Ebi3 Interleukin-27 subunit beta, Mus musculus

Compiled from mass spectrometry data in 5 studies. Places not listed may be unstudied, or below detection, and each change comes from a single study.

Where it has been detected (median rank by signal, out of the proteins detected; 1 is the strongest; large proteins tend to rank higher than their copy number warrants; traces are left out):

• bone marrow-derived macrophages; no. 4200 of 7200 (2 studies, 2900 to 5500)

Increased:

• FOXK1 overexpression vs empty vector, both activated with CD3/CD28 for 24 h [primary CD4+ T cells from mice transduced with a Foxk1 vector vs primary CD4+ T cells from mice transduced with an empty vector]: 1.8x (n=4)
• FOXK1 overexpression vs empty vector, both activated with CD3/CD28 for 48 h [primary CD4+ T cells from mice transduced with a Foxk1 vector vs primary CD4+ T cells from mice transduced with an empty vector]: 2.4x (n=4)
• CD3/CD28 activation for 24 h vs non-stimulated, empty vector [primary CD4+ T cells from mice transduced with an empty vector]: 1.6x (n=4)
• CD3/CD28 activation for 48 h vs non-stimulated, empty vector [primary CD4+ T cells from mice transduced with an empty vector]: 2.9x (n=4)
• CpG vs mock [MutuDC dendritic cell line from mouse]: quantified only in CpG (n=3)

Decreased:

• Slc6a6 (TauT) knockout vs wild type [Lin-negative leukemia stem cells sorted from spleens of leukemic mice]: 2.5x (n=5)